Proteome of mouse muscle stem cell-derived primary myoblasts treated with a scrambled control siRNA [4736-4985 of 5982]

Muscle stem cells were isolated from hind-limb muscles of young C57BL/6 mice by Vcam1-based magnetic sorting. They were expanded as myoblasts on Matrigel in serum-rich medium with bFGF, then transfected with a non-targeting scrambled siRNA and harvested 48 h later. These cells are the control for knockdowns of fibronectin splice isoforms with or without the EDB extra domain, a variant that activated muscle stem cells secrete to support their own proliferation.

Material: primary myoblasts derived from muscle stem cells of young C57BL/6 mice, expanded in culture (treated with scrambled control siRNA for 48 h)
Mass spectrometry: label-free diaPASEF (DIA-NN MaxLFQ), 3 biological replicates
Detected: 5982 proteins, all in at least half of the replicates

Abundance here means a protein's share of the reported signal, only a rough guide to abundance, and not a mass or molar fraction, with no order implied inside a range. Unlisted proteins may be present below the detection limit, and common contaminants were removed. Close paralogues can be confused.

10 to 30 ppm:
Gene name	Name
Abcg2	Broad substrate specificity ATP-binding cassette transporter ABCG2
Abhd4	(Lyso)-N-acylphosphatidylethanolamine lipase
Abhd5	1-acylglycerol-3-phosphate O-acyltransferase ABHD5
Abtb3	Ankyrin repeat- and BTB/POZ domain-containing protein 3
Acot8	Acyl-coenzyme A thioesterase 8
Aebp2	Zinc finger protein AEBP2
Afg1l	AFG1-like ATPase
Akap8l	A-kinase anchor protein 8-like
Akr1c13	Aldo-keto reductase family 1 member C13
Ankrd13a	Ankyrin repeat domain-containing protein 13A
Aox1	Aldehyde oxidase 1
Ap5z1	AP-5 complex subunit zeta-1
Apba3	Amyloid-beta A4 precursor protein-binding family A member 3
Arhgap29	Rho GTPase-activating protein 29
Arhgef10l	Rho guanine nucleotide exchange factor 10-like protein
Arhgef11	Rho guanine nucleotide exchange factor 11
Ark2n	Arkadia (RNF111) N-terminal like PKA signaling regulator 2N
Asap3	Arf-GAP with SH3 domain, ANK repeat and PH domain-containing protein 3
Asdurf	Asnsd1 upstream reading frame
Atrip	ATR-interacting protein
AW551984	Expressed sequence AW551984
Banp	Protein BANP
Baz1a	Bromodomain adjacent to zinc finger domain protein 1A
Bcap29	B-cell receptor-associated protein 29
Bcr	Breakpoint cluster region protein
Bcs1l	Mitochondrial chaperone BCS1
Bloc1s1	Biogenesis of lysosome-related organelles complex 1 subunit 1
Bloc1s2	Biogenesis of lysosome-related organelles complex 1 subunit 2
Bloc1s6	Biogenesis of lysosome-related organelles complex 1 subunit 6
Bltp2	Bridge-like lipid transfer protein family member 2
Bod1	Biorientation of chromosomes in cell division protein 1
Bod1l	Biorientation of chromosomes in cell division protein 1-like 1
Borcs5	BLOC-1-related complex subunit 5
Bub1b	Mitotic checkpoint serine/threonine-protein kinase BUB1 beta
Capn5	Calpain-5
Casp2	Caspase-2
Castor2	Cytosolic arginine sensor for mTORC1 subunit 2
Ccdc9	Coiled-coil domain-containing protein 9
Ccdc90b	Coiled-coil domain-containing protein 90B, mitochondrial
Ccn1	CCN family member 1
Ccne1	G1/S-specific cyclin-E1
Cdk5rap2	CDK5 regulatory subunit-associated protein 2
Cep170b	Centrosomal protein of 170 kDa protein B
Chd2	Chromodomain-helicase-DNA-binding protein 2
Cnot4	CCR4-NOT transcription complex subunit 4
Cox7c	Cytochrome c oxidase subunit 7C, mitochondrial
Csf1	Macrophage colony-stimulating factor 1
Cxxc1	CXXC-type zinc finger protein 1
Cyfip2	Cytoplasmic FMR1-interacting protein 2
Daam1	Disheveled-associated activator of morphogenesis 1
Dag1	Dystroglycan 1
Dars2	Aspartate--tRNA ligase, mitochondrial
Dennd10	DENN domain-containing protein 10
Dennd5a	DENN domain-containing protein 5A
Dhx32	Putative pre-mRNA-splicing factor ATP-dependent RNA helicase DHX32
Dhx40	Probable ATP-dependent RNA helicase DHX40
Dnaaf9	Dynein axonemal assembly factor 9
Dnajb6	DnaJ homolog subfamily B member 6
Dnajc25	DnaJ homolog subfamily C member 25
Dpcd	Protein DPCD
Ecd	Protein ecdysoneless homolog
Eef1akmt2	EEF1A lysine methyltransferase 2
Ell	RNA polymerase II elongation factor ELL
Eola1	Protein EOLA1
Ercc2	General transcription and DNA repair factor IIH helicase subunit XPD
Eri1	3'-5' exoribonuclease 1
Exd2	Exonuclease 3'-5' domain-containing protein 2
Exoc3	Exocyst complex component 3
Eya3	Eyes absent homolog
Fam110a	Protein FAM110A
Fam111a	Serine protease FAM111A
Fam20b	Glycosaminoglycan xylosylkinase
Fars2	Phenylalanine--tRNA ligase, mitochondrial
Fastkd5	FAST kinase domain-containing protein 5, mitochondrial
Fbxl18	F-box and leucine-rich repeat protein 18
Fez2	Fasciculation and elongation protein zeta-2
Fiz1	Flt3-interacting zinc finger protein 1
Frmd6	FERM domain-containing protein 6
Fsaf1	40S small subunit processome assembly factor 1
Fut8	Alpha-(1,6)-fucosyltransferase
Gale	UDP-glucose 4-epimerase
Gas2	Growth arrest-specific protein 2
Gcfc2	Intron Large complex component GCFC2
Gde1	Glycerophosphodiester phosphodiesterase 1
Ggps1	Geranylgeranyl pyrophosphate synthase
Gigyf1	GRB10-interacting GYF protein 1
Glul	Glutamine synthetase
Gpatch1	G patch domain-containing protein 1
Gpatch8	G patch domain-containing protein 8
Gpx7	Glutathione peroxidase 7
Gsdmd	Gasdermin-D
Gtf2h1	General transcription factor IIH subunit 1
Gtf3c2	General transcription factor IIIC, polypeptide 2, beta
Gtpbp10	GTP-binding protein 10
Gtse1	G2 and S phase-expressed protein 1
Homer1	Homer protein homolog 1
Hps6	BLOC-2 complex member HPS6
Hrc	Histidine rich calcium binding protein
Ift46	Intraflagellar transport protein 46 homolog
Ints7	Integrator complex subunit 7
Iqgap3	IQ motif containing GTPase activating protein 3
Irak1	Interleukin-1 receptor-associated kinase 1
Jak1	Tyrosine-protein kinase JAK1
Jph1	Junctophilin-1
Kdm5a	Lysine-specific demethylase 5A
Khdc4	KH homology domain-containing protein 4
Kifbp	KIF-binding protein
Kifc5b	Kinesin-like protein
Klhl26	Kelch-like protein 26
Kmt2a	Histone-lysine N-methyltransferase 2A
Kntc1	Kinetochore-associated protein 1
Ldlrap1	Low density lipoprotein receptor adapter protein 1
Lman2l	VIP36-like protein
Lmod3	Leiomodin-3
Lrrc41	Leucine-rich repeat-containing protein 41
Ltbp3	Latent-transforming growth factor beta-binding protein 3
Map3k4	Mitogen-activated protein kinase kinase kinase 4
Meak7	MTOR-associated protein MEAK7
Med22	Mediator of RNA polymerase II transcription subunit 22
Med29	Mediator of RNA polymerase II transcription subunit 29
Med30	Mediator of RNA polymerase II transcription subunit 30
Med31	Mediator of RNA polymerase II transcription subunit 31
Mef2d	Myocyte-specific enhancer factor 2D
Mettl27	Methyltransferase like 27
Mettl3	N(6)-adenosine-methyltransferase catalytic subunit METTL3
Mga	MAX gene-associated protein
Mgat2	Alpha-1,6-mannosyl-glycoprotein 2-beta-N-acetylglucosaminyltransferase
Mical2	[F-actin]-monooxygenase MICAL2
Mkrn2	E3 ubiquitin-protein ligase makorin-2
Mlf2	Myeloid leukemia factor 2
Mpdu1	Mannose-P-dolichol utilization defect 1 protein
Mrm1	rRNA methyltransferase 1, mitochondrial
Mrpl42	Large ribosomal subunit protein mL42
Mtg1	Mitochondrial ribosome-associated GTPase 1
Mto1	5-taurinomethyluridine-[tRNA] synthase subunit MTO1, mitochondrial
Mycbp2	E3 ubiquitin-protein ligase MYCBP2
Myo1d	Unconventional myosin-Id
Myo6	Unconventional myosin-VI
Nat9	Alpha/beta-tubulin-N-acetyltransferase 9
Ncapd3	Condensin-2 complex subunit D3
Ncoa6	Nuclear receptor coactivator 6
Ncor1	Nuclear receptor corepressor 1
Ndc80	Kinetochore protein NDC80 homolog
Ndrg1	Protein NDRG1
Ndufab1	Acyl carrier protein, mitochondrial
Ndufb11	NADH dehydrogenase [ubiquinone] 1 beta subcomplex subunit 11, mitochondrial
Nfkbia	NF-kappa-B inhibitor alpha
Nhlrc3	NHL repeat-containing protein 3
Nkrf	NF-kappa-B-repressing factor
Noc3l	Nucleolar complex protein 3 homolog
Npr2	Atrial natriuretic peptide receptor 2
Nrap	Nebulin-related-anchoring protein
Nrcam	Neuronal cell adhesion molecule
Ntpcr	Cancer-related nucleoside-triphosphatase homolog
Obscn	Obscurin
Pan3	PAN2-PAN3 deadenylation complex subunit Pan3
Paox	Peroxisomal N(1)-acetyl-spermine/spermidine oxidase
Paxip1	PAX-interacting protein 1
Pbx1/Pbx2	Pre-B-cell leukemia transcription factor 1
Phkb	Phosphorylase b kinase regulatory subunit beta
Pi4ka	Phosphatidylinositol 4-kinase alpha
Pigu	Phosphatidylinositol glycan anchor biosynthesis, class U
Pik3c2a	Phosphatidylinositol 4-phosphate 3-kinase C2 domain-containing subunit alpha
Pik3r4	Phosphoinositide 3-kinase regulatory subunit 4
Pms1	PMS1 homolog 1, mismatch repair system component
Pnpla8	Calcium-independent phospholipase A2-gamma
Pphln1	Periphilin-1
Ppp1r12c	Protein phosphatase 1, regulatory subunit 12C
Prkab2	5'-AMP-activated protein kinase subunit beta-2
Prkrip1	PRKR-interacting protein 1
Prmt6	Protein arginine N-methyltransferase 6
Prodh	Proline dehydrogenase 1, mitochondrial
Prpf39	Pre-mRNA-processing factor 39
Prr12	Proline-rich protein 12
Ptk2b	Protein-tyrosine kinase 2-beta
Rab3b	Ras-related protein Rab-3B
Rabggtb	Geranylgeranyl transferase type-2 subunit beta
Ralbp1	RalA-binding protein 1
Rasal2	RAS protein activator like 2
Rbm26	RNA-binding protein 26
Rbm45	RNA-binding protein 45
Rell1	RELT-like protein 1
Rgs10	Regulator of G-protein signaling 10
Rictor	Rapamycin-insensitive companion of mTOR
Rnaseh2c	Ribonuclease H2 subunit C
Rtf2	Replication termination factor 2
Rxra/Rxrb	Retinoic acid receptor RXR-alpha
Scfd2	Sec1 family domain-containing protein 2
Scn5a	Sodium channel protein type 5 subunit alpha
Sde2	Splicing regulator SDE2
Sdf4	45 kDa calcium-binding protein
Sec14l2	SEC14-like protein 2
Senp7	Sentrin-specific protease 7
Senp8	Sentrin-specific protease 8
Setd1a	Histone-lysine N-methyltransferase SETD1A
Sh3bp2	SH3 domain-binding protein 2
Slc4a7	Sodium bicarbonate cotransporter 3
Snap23	Synaptosomal-associated protein 23
Sowahc	Ankyrin repeat domain-containing protein SOWAHC
Sparcl1	SPARC-like protein 1
Spc25	Kinetochore protein Spc25
Spry4	Protein sprouty homolog 4
Srfbp1	Serum response factor-binding protein 1
Srgap3	SLIT-ROBO Rho GTPase-activating protein 3
Strbp	Spermatid perinuclear RNA-binding protein
Tada1	Transcriptional adapter 1
Taf5	Transcription initiation factor TFIID subunit 5
Tasor2	Protein TASOR 2
Tax1bp1	Tax1-binding protein 1 homolog
Tbc1d10a	TBC1 domain family member 10A
Tbc1d8b	TBC1 domain family member 8B
Tbck	TBC domain-containing protein kinase-like protein
Tcf12	Transcription factor 12
Tdrkh	Tudor and KH domain-containing protein
Tfdp1	Transcription factor Dp-1
Thnsl1	Threonine synthase-like 1
Tle3	Transducin-like enhancer protein 3
Tmed1	Transmembrane emp24 domain-containing protein 1
Tmem200a	Transmembrane protein 200A
Tmem41b	Transmembrane protein 41B
Tnrc6a	Trinucleotide repeat-containing gene 6A protein
Tor1a	Torsin-1A
Tor3a	Torsin-3A
Tox4	TOX high mobility group box family member 4
Tp53	Cellular tumor antigen p53
Tp53bp2	Apoptosis-stimulating of p53 protein 2
Trim54	Tripartite motif-containing protein 54
Trir	Telomerase RNA component interacting RNase
Tsc2	Tuberin
Tubgcp4	Gamma-tubulin complex component 4
Tubgcp6	Gamma-tubulin complex component 6
Tut1	Speckle targeted PIP5K1A-regulated poly(A) polymerase
Txndc15	Thioredoxin domain-containing protein 15
Txnrd2	Thioredoxin reductase 2, mitochondrial
Ube3b	Ubiquitin-protein ligase E3B
Uhrf2	E3 ubiquitin-protein ligase UHRF2
Urb2	URB2 ribosome biogenesis 2 homolog (S. cerevisiae)
Vps13c	Intermembrane lipid transfer protein VPS13C
Vps8	Vacuolar protein sorting-associated protein 8 homolog
Vti1b	Vesicle transport through interaction with t-SNAREs homolog 1B
Wdr47	WD repeat-containing protein 47
Wdr55	WD repeat-containing protein 55
Wdr7	WD repeat-containing protein 7
Wdr89	WD repeat-containing protein 89
Wrnip1	ATPase WRNIP1
Zdhhc17	Palmitoyltransferase ZDHHC17
Zfp57	Zinc finger protein 57
Zfp644	Zinc finger protein 644
Zkscan1	Zinc finger protein with KRAB and SCAN domains 1
Znf830	Zinc finger protein 830